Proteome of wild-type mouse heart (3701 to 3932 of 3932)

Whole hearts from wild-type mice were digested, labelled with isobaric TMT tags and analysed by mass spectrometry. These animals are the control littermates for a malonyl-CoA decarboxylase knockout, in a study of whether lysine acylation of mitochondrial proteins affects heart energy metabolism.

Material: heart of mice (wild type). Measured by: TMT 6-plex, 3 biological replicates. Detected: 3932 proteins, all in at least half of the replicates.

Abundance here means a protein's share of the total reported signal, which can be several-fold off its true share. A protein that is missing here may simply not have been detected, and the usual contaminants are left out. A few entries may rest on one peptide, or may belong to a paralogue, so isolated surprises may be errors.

- Serpina1c, Alpha-1-antitrypsin 1-3: 3.9 ppm
- Ankh, Mineralization regulator ANKH: 3.9 ppm
- Ankrd17, Ankyrin repeat domain-containing protein 17: 3.9 ppm
- Cgnl1, Cingulin-like protein 1: 3.9 ppm
- Ecscr, Endothelial cell-specific chemotaxis regulator: 3.8 ppm
- Ctf1, Cardiotrophin-1: 3.8 ppm
- Tpm3-rs7, Tropomyosin 3, related sequence 7: 3.8 ppm
- Galt, Galactose-1-phosphate uridylyltransferase: 3.8 ppm
- Clec3b, Tetranectin: 3.8 ppm
- Ush2A, Usherin: 3.8 ppm
- Gipc3, PDZ domain-containing protein GIPC3: 3.8 ppm
- Dock9, Dedicator of cytokinesis protein 9: 3.8 ppm
- Cyld, Ubiquitin carboxyl-terminal hydrolase CYLD: 3.8 ppm
- Cyp4b1, Cytochrome P450 4B1: 3.8 ppm
- Coa5, Cytochrome c oxidase assembly factor 5: 3.7 ppm
- Fam160a2, FTS and Hook-interacting protein: 3.7 ppm
- Tmed1, Transmembrane emp24 domain-containing protein 1: 3.7 ppm
- Prcc, Papillary Renal Cell carcinoma (Translocation-associated): 3.7 ppm
- Fundc1, FUN14 domain-containing protein 1: 3.7 ppm
- Atp1a3, Sodium/potassium-transporting ATPase subunit alpha: 3.7 ppm
- Ppp2cb, Serine/threonine-protein phosphatase 2A catalytic subunit beta isoform: 3.7 ppm
- Mapkap1, Target of rapamycin complex 2 subunit MAPKAP1: 3.7 ppm
- Uaca, Uveal autoantigen with coiled-coil domains and ankyrin repeats: 3.7 ppm
- Q6PIU9, Uncharacterized protein FLJ45252 homolog: 3.6 ppm
- Rtf1, RNA polymerase-associated protein RTF1 homolog: 3.6 ppm
- Recql, ATP-dependent DNA helicase Q1: 3.6 ppm
- Gmpr2, GMP reductase 2: 3.6 ppm
- Gapvd1, GTPase-activating protein and VPS9 domain-containing protein 1: 3.6 ppm
- Aplnr, Apelin receptor: 3.6 ppm
- Tbc1d9b, TBC1 domain family member 9B: 3.6 ppm
- 2700097O09Rik, RIKEN cDNA 2700097O09: 3.5 ppm
- Lsm7, U6 snRNA-associated Sm-like protein LSm7: 3.5 ppm
- Strn4, Striatin-4: 3.5 ppm
- Fbxo6, F-box only protein 6: 3.5 ppm
- Nfia, Nuclear factor 1 A-type: 3.5 ppm
- Cdc27, Cell division cycle protein 27 homolog: 3.5 ppm
- Emc4, ER membrane protein complex subunit 4: 3.5 ppm
- Pelp1, Proline-, glutamic acid- and leucine-rich protein 1: 3.4 ppm
- Ppa2, Inorganic pyrophosphatase 2, mitochondrial: 3.4 ppm
- Ric8a, Chaperone Ric-8A: 3.4 ppm
- Bnip3, BCL2/adenovirus E1B 19 kDa protein-interacting protein 3: 3.4 ppm
- Eloa, Elongin-A: 3.4 ppm
- Xrcc6, X-ray repair cross-complementing protein 6: 3.4 ppm
- Smarce1, SWI/SNF-related matrix-associated actin-dependent regulator of chromatin subfamily E member 1: 3.3 ppm
- Prmt5, Protein arginine N-methyltransferase 5: 3.3 ppm
- Pdgfrb, Platelet-derived growth factor receptor beta: 3.3 ppm
- Cacna2d1, Voltage-dependent calcium channel subunit alpha-2/delta-1: 3.3 ppm
- Grb14, Growth factor receptor-bound protein 14: 3.3 ppm
- Q8C3W1, Uncharacterized protein C1orf198 homolog: 3.3 ppm
- Prickle2, Prickle-like 2 (Drosophila): 3.3 ppm
- Jph1, Junctophilin-1: 3.3 ppm
- Stk38l, Serine/threonine-protein kinase 38-like: 3.3 ppm
- Ptgfrn, Prostaglandin F2 receptor negative regulator: 3.3 ppm
- Hexim1, Protein HEXIM1: 3.2 ppm
- Nedd1, Protein NEDD1: 3.2 ppm
- Epha4, Ephrin type-A receptor 4: 3.2 ppm
- Gm2663, Predicted gene 2663: 3.2 ppm
- Ggn, Gametogenetin: 3.2 ppm
- Ngrn, Neugrin: 3.2 ppm
- Usp19, Ubiquitin carboxyl-terminal hydrolase 19: 3.2 ppm
- Prex1, Phosphatidylinositol 3,4,5-trisphosphate-dependent Rac exchanger 1 protein: 3.2 ppm
- Gga2, ADP-ribosylation factor-binding protein GGA2: 3.2 ppm
- Rrp9, U3 small nucleolar RNA-interacting protein 2: 3.2 ppm
- F11r, Junctional adhesion molecule A: 3.2 ppm
- Cdk5, Cyclin-dependent kinase 5: 3.2 ppm
- Armc6, Armadillo repeat-containing protein 6: 3.1 ppm
- Trim25, E3 ubiquitin/ISG15 ligase TRIM25: 3.1 ppm
- Akap7, A-kinase anchor protein 7 isoform gamma: 3.1 ppm
- Hdac7, Histone deacetylase 7: 3 ppm
- Afap1l1, Actin filament-associated protein 1-like 1: 3 ppm
- Limd1, LIM domain-containing protein 1: 3 ppm
- Lemd2, LEM domain-containing protein 2: 3 ppm
- Bsdc1, BSD domain-containing protein 1: 3 ppm
- Emp2, Epithelial membrane protein 2: 3 ppm
- Zzef1, Zinc finger ZZ-type and EF-hand domain-containing protein 1: 3 ppm
- Nt5e, 5'-nucleotidase: 3 ppm
- Znf512, Zinc finger protein 512: 3 ppm
- Top3b, DNA topoisomerase 3-beta-1: 3 ppm
- Eln, Elastin: 2.9 ppm
- Adam15, Disintegrin and metalloproteinase domain-containing protein 15: 2.9 ppm
- Chpt1, Cholinephosphotransferase 1: 2.9 ppm
- Vps37c, Vacuolar protein sorting-associated protein 37C: 2.9 ppm
- Nck1, SH2/SH3 adapter protein Nck1: 2.9 ppm
- Camp, Cathelicidin antimicrobial peptide: 2.9 ppm
- Gucy1b1, Guanylate cyclase soluble subunit beta-1: 2.9 ppm
- Cdk4, Cyclin-dependent kinase 4: 2.9 ppm
- Pdxdc1, Pyridoxal-dependent decarboxylase domain-containing protein 1: 2.9 ppm
- Erbin, Erbin: 2.8 ppm
- Asb15, Ankyrin repeat and SOCS box protein 15: 2.8 ppm
- Zpr1, Zinc finger protein ZPR1: 2.8 ppm
- Grb10, Growth factor receptor-bound protein 10: 2.7 ppm
- Ktn1, Kinectin: 2.7 ppm
- Rabggtb, Geranylgeranyl transferase type-2 subunit beta: 2.7 ppm
- Ppp6c, Serine/threonine-protein phosphatase 6 catalytic subunit: 2.7 ppm
- Arl14ep, ARL14 effector protein: 2.7 ppm
- Rprd1a, Regulation of nuclear pre-mRNA domain-containing protein 1A: 2.7 ppm
- Fn3krp, Ketosamine-3-kinase: 2.7 ppm
- Pde3a, cGMP-inhibited 3',5'-cyclic phosphodiesterase 3A: 2.7 ppm
- Hnrnpul1, Heterogeneous nuclear ribonucleoprotein U-like protein 1: 2.6 ppm
- Mrps14, Small ribosomal subunit protein uS14m: 2.6 ppm
- Snrpg, Small nuclear ribonucleoprotein G: 2.6 ppm
- Gucy1a2, Guanylate cyclase 1, soluble, alpha 2: 2.6 ppm
- Tmem135, Transmembrane protein 135: 2.6 ppm
- Stat5a, Signal transducer and activator of transcription 5A: 2.6 ppm
- Ero1a, ERO1-like protein alpha: 2.6 ppm
- Traf2, TNF receptor-associated factor 2: 2.5 ppm
- Tbl1xr1, F-box-like/WD repeat-containing protein TBL1XR1: 2.5 ppm
- Pigu, Phosphatidylinositol glycan anchor biosynthesis class U protein: 2.5 ppm
- Pstpip1, Proline-serine-threonine phosphatase-interacting protein 1: 2.5 ppm
- Osbpl3, Oxysterol-binding protein: 2.5 ppm
- Rprd1b, Regulation of nuclear pre-mRNA domain-containing protein 1B: 2.5 ppm
- Fbln2, Fibulin-2: 2.5 ppm
- Enpep, Glutamyl aminopeptidase: 2.5 ppm
- Kif16b, Kinesin-like protein KIF16B: 2.5 ppm
- Atp2b4, Plasma membrane calcium-transporting ATPase 4: 2.5 ppm
- Alox5, Polyunsaturated fatty acid 5-lipoxygenase: 2.4 ppm
- Mea1, Male-enhanced antigen 1: 2.4 ppm
- Mtg2, GTP binding protein 5, isoform CRA_a: 2.4 ppm
- Tnip1, TNFAIP3-interacting protein 1: 2.4 ppm
- Cttnbp2nl, CTTNBP2 N-terminal-like protein: 2.4 ppm
- Hspa13, Heat shock 70 kDa protein 13: 2.4 ppm
- Irs1, Insulin receptor substrate 1: 2.4 ppm
- Dhcr7, 7-dehydrocholesterol reductase: 2.4 ppm
- Otulin, Ubiquitin thioesterase otulin: 2.4 ppm
- Prdx4, Peroxiredoxin-4: 2.4 ppm
- Ecm1, Extracellular matrix protein 1: 2.4 ppm
- Rabl3, Rab-like protein 3: 2.3 ppm
- Mta1, Metastasis-associated protein MTA1: 2.3 ppm
- Rimoc1, RAB7A-interacting MON1-CCZ1 complex subunit 1: 2.3 ppm
- Pank1, Pantothenate kinase 1: 2.3 ppm
- Casp9, Caspase-9: 2.3 ppm
- Larp4b, La-related protein 4B: 2.3 ppm
- Sdsl, Serine dehydratase-like: 2.3 ppm
- Fermt3, Fermitin family homolog 3: 2.3 ppm
- Fbxo21, F-box only protein 21: 2.2 ppm
- Mark3, MAP/microtubule affinity-regulating kinase 3: 2.2 ppm
- Vezf1, Vascular endothelial zinc finger 1: 2.2 ppm
- Sh2d4a, SH2 domain-containing protein 4A: 2.2 ppm
- Hectd4, HECT domain E3 ubiquitin protein ligase 4: 2.2 ppm
- Rcn3, Reticulocalbin-3: 2.2 ppm
- Usp28, Ubiquitin carboxyl-terminal hydrolase 28: 2.2 ppm
- Polr2i, DNA-directed RNA polymerase II subunit RPB9: 2.2 ppm
- Abcc8, ATP-binding cassette, sub-family C (CFTR/MRP), member 8: 2.2 ppm
- Naa25, N-alpha-acetyltransferase 25, NatB auxiliary subunit: 2.2 ppm
- Rprd2, Regulation of nuclear pre-mRNA domain-containing protein 2: 2.2 ppm
- Twnk, Twinkle mtDNA helicase: 2.1 ppm
- Prpf4, U4/U6 small nuclear ribonucleoprotein Prp4: 2.1 ppm
- Pcolce, Procollagen C-endopeptidase enhancer 1: 2.1 ppm
- Ly6c1, Lymphocyte antigen 6C1: 2.1 ppm
- Pdss2, All trans-polyprenyl-diphosphate synthase PDSS2: 2.1 ppm
- mt-Nd3, NADH-ubiquinone oxidoreductase chain 3: 2.1 ppm
- Ddx47, Probable ATP-dependent RNA helicase DDX47: 2.1 ppm
- Rfk, Riboflavin kinase: 2.1 ppm
- Plcg1, 1-phosphatidylinositol 4,5-bisphosphate phosphodiesterase gamma-1: 2.1 ppm
- Itga5, Integrin alpha-5: 2 ppm
- Alox5ap, Arachidonate 5-lipoxygenase-activating protein: 2 ppm
- Nudcd3, NudC domain-containing protein 3: 2 ppm
- Mboat7, Membrane-bound acylglycerophosphatidylinositol O-acyltransferase MBOAT7: 2 ppm
- Cript, Cysteine-rich PDZ-binding protein: 2 ppm
- Afg3l1, Mitochondrial inner membrane m-AAA protease component AFG3L1: 2 ppm
- Synj1, Synaptojanin-1: 2 ppm
- Ninj1, Ninjurin 1, isoform CRA_a: 2 ppm
- Abcb6, ATP-binding cassette sub-family B member 6: 1.9 ppm
- Luc7l3, Luc7-like protein 3: 1.9 ppm
- Arhgap12, Rho GTPase-activating protein 12: 1.9 ppm
- Spon1, Spondin-1: 1.9 ppm
- Selenoo, Protein adenylyltransferase SelO, mitochondrial: 1.9 ppm
- Nup214, Nuclear pore complex protein Nup214: 1.9 ppm
- Sync, Syncoilin: 1.9 ppm
- Plpp7, Inactive phospholipid phosphatase 7: 1.8 ppm
- Sipa1, Signal-induced proliferation-associated protein 1: 1.8 ppm
- Cd9, CD9 antigen: 1.8 ppm
- Ccnt1, Cyclin-T1: 1.7 ppm
- Dap, Death-associated protein 1: 1.7 ppm
- Sdhaf1, Succinate dehydrogenase assembly factor 1, mitochondrial: 1.7 ppm
- 2900026A02Rik, RIKEN cDNA 2900026A02 gene: 1.6 ppm
- Snw1, SNW domain-containing protein 1: 1.6 ppm
- Abhd5, 1-acylglycerol-3-phosphate O-acyltransferase ABHD5: 1.6 ppm
- Pex14, Peroxisomal membrane protein PEX14: 1.6 ppm
- Snx4, Sorting nexin-4: 1.6 ppm
- Gtpbp8, GTP-binding protein 8: 1.6 ppm
- Ntaq1, Protein N-terminal glutamine amidohydrolase: 1.6 ppm
- Leng8, Leukocyte receptor cluster (LRC) member 8, isoform CRA_a: 1.6 ppm
- Ppp3cb, Serine/threonine-protein phosphatase 2B catalytic subunit beta isoform: 1.5 ppm
- Lsm5, U6 snRNA-associated Sm-like protein LSm5: 1.5 ppm
- Antkmt, Adenine nucleotide translocase lysine N-methyltransferase: 1.5 ppm
- Ssr3, Translocon-associated protein subunit gamma: 1.5 ppm
- Trmt1l, RIKEN cDNA 1190005F20, isoform CRA_a: 1.5 ppm
- Prph, Peripherin: 1.5 ppm
- Smndc1, Survival of motor neuron-related-splicing factor 30: 1.5 ppm
- Ppp2r5c, Serine/threonine-protein phosphatase 2A 56 kDa regulatory subunit gamma isoform: 1.5 ppm
- Rchy1, RING finger and CHY zinc finger domain-containing protein 1: 1.5 ppm
- Cept1, Choline/ethanolaminephosphotransferase 1: 1.5 ppm
- Adcy9, Adenylate cyclase type 9: 1.4 ppm
- Mthfsl, 5-formyltetrahydrofolate cyclo-ligase: 1.4 ppm
- Mindy1, Ubiquitin carboxyl-terminal hydrolase MINDY-1: 1.4 ppm
- Hps6, BLOC-2 complex member HPS6: 1.4 ppm
- Slc38a3, Sodium-coupled neutral amino acid transporter 3: 1.4 ppm
- Micall1, MICAL-like protein 1: 1.4 ppm
- Zfand5, AN1-type zinc finger protein 5: 1.3 ppm
- Pcsk6, Proprotein convertase subtilisin/kexin type 6: 1.3 ppm
- Champ1, Chromosome alignment-maintaining phosphoprotein 1: 1.3 ppm
- Tbc1d13, TBC1 domain family member 13: 1.2 ppm
- Herpud1, Homocysteine-responsive endoplasmic reticulum-resident ubiquitin-like domain member 1 protein: 1.2 ppm
- Slc4a3, Anion exchange protein 3: 1.2 ppm
- Thnsl2, Threonine synthase-like 2: 1.2 ppm
- Pard3, Par-3 (Partitioning defective 3) homolog (C. elegans): 1.2 ppm
- Dnajb1, DnaJ homolog subfamily B member 1: 1.2 ppm
- Tapt1, Transmembrane anterior posterior transformation protein 1: 1.2 ppm
- Caskin2, Caskin-2: 1.2 ppm
- Trim12c, Tripartite motif-containing 12C: 1.1 ppm
- Prkcd, Protein kinase C delta type: 1.1 ppm
- Trappc10, Trafficking protein particle complex subunit 10: 1.1 ppm
- Lmbrd1, Lysosomal cobalamin transport escort protein LMBD1: 1.1 ppm
- Synm, Synemin: 1 ppm
- Tpcn1, Two pore calcium channel protein 1: 1 ppm
- Myl12b, Myosin regulatory light chain 12B: 1 ppm
- Dctpp1, dCTP pyrophosphatase 1: 1 ppm
- Atp23, Mitochondrial inner membrane protease ATP23: 0.99 ppm
- COA4, Cytochrome c oxidase assembly factor 4 homolog, mitochondrial: 0.94 ppm
- Dr1, Protein Dr1: 0.92 ppm
- Ntn1, Netrin-1: 0.89 ppm
- Smad4, Mothers against decapentaplegic homolog 4: 0.85 ppm
- Col6a3, Collagen, type VI, alpha 3: 0.78 ppm
- Pon2, Serum paraoxonase/arylesterase 2: 0.78 ppm
- Crot, Peroxisomal carnitine O-octanoyltransferase: 0.73 ppm
- Epb41l3, Band 4.1-like protein 3: 0.72 ppm
- Cops9, COP9 signalosome complex subunit 9: 0.65 ppm
- P3h1, Prolyl 3-hydroxylase 1: 0.58 ppm
- Fuom, Fucose mutarotase: 0.57 ppm
- Mtus1, Microtubule-associated tumor suppressor 1 homolog: 0.46 ppm
- Git2, ARF GTPase-activating protein GIT2: 0.4 ppm